Gnl3l (G protein nucleolar 3 like) in Cricetulus griseus [G3H7T0]

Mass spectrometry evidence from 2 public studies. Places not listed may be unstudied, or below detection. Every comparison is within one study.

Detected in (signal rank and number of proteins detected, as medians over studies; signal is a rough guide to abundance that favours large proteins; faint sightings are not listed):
  CHO-K1GS cells  #1800 of 4700 (1 study)
  CHO-K1 cells  #2700 of 5000 (2 studies, 2400 to 3000)

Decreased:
  stationary phase (168 h) vs exponential growth phase (96 h) [non-antibody-producing CHO-K1GS cells grown in shake-flask culture]: 1.5x (n=4)